Title: BUD14 – Bud site selection protein 14 in Saccharomyces cerevisiae [P27637]

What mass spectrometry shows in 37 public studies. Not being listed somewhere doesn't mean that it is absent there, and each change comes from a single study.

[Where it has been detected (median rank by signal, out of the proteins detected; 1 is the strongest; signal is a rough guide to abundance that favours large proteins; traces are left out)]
• cultured cells | #1900 of 3700 (31 studies, middle half 1400 to 2200)
• colonies | #1700 of 2500 (1 study)

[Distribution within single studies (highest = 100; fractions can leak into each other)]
• fractions of cultured cells: whole 100, crude membranes 22, ER membranes, Rtn1 immunoisolation 16, carbonate-washed membranes 12

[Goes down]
• tunicamycin (4 h) vs untreated — wild-type Saccharomyces cerevisiae cells grown in SCD medium — 1.9x (n=4)
• PAN3 deletion vs wild type — Saccharomyces cerevisiae cells — 1.5x (n=4)
• 2 h glycerol at 37°C vs glucose, wild type — Saccharomyces cerevisiae BY4741 cells — 1.5x (n=4)

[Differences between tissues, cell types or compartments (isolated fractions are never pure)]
• Elo3-isolated ER membranes vs whole cell lysate — Saccharomyces cerevisiae cells expressing Elo3 bait grown in SCD complete medium — 5x lower (n=3)
• Rtn1-isolated ER membranes vs whole cell lysate — Saccharomyces cerevisiae cells expressing Rtn1 bait grown in SCD complete medium — 4x lower (n=3)

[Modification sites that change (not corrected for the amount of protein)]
• S107 phosphorylation (P27637): rapamycin for 1 h vs untreated, in npr1 deletion cells — Saccharomyces cerevisiae cells grown in synthetic dextrose complete medium — 1.6x higher (n=3)
• S107 phosphorylation (P27637): nitrogen starvation vs exponential growth, wild type — Saccharomyces cerevisiae wild-type cells grown in synthetic dextrose complete medium — 1.9x higher (n=6)
• S160 phosphorylation (P27637): starvation vs exponential growth — Saccharomyces cerevisiae BY4741 cells — 3x lower (n=2)
• S212 phosphorylation (P27637): starvation vs exponential growth — Saccharomyces cerevisiae BY4741 cells — 5.1x lower (n=2)
• S360 phosphorylation (P27637): nitrogen starvation vs exponential growth, wild type — Saccharomyces cerevisiae wild-type cells grown in synthetic dextrose complete medium — 1.5x lower (n=6)
• S376 phosphorylation (P27637): nitrogen starvation vs exponential growth, wild type — Saccharomyces cerevisiae wild-type cells grown in synthetic dextrose complete medium — 3.9x higher (n=6)
• S376 phosphorylation (P27637): starvation vs exponential growth — Saccharomyces cerevisiae BY4741 cells — 1.7x higher (n=2)
• S378 phosphorylation (P27637): nitrogen starvation vs exponential growth, wild type — Saccharomyces cerevisiae wild-type cells grown in synthetic dextrose complete medium — 1.5x higher (n=6)
• S401 phosphorylation (P27637): starvation vs exponential growth — Saccharomyces cerevisiae BY4741 cells — 3.1x lower (n=2)
• S655 phosphorylation (P27637): 8 days of starvation vs exponential growth, both untreated — Saccharomyces cerevisiae cells grown in SD medium — 2.1x lower (n=3)
• S664 phosphorylation (P27637): nitrogen starvation vs exponential growth, wild type — Saccharomyces cerevisiae wild-type cells grown in synthetic dextrose complete medium — 1.5x higher (n=6)
• S670 phosphorylation (P27637): starvation vs exponential growth — Saccharomyces cerevisiae BY4741 cells — 1.8x higher (n=2)
• S97 phosphorylation (P27637): nocodazole mitotic arrest (90 min) vs early S-phase (30 min) after release from G1 — W303 Saccharomyces cerevisiae cells synchronized in G1 with alpha factor and released — 3x lower (n=3)
• S97 phosphorylation (P27637): nitrogen starvation vs exponential growth, wild type — Saccharomyces cerevisiae wild-type cells grown in synthetic dextrose complete medium — 2.2x higher (n=6)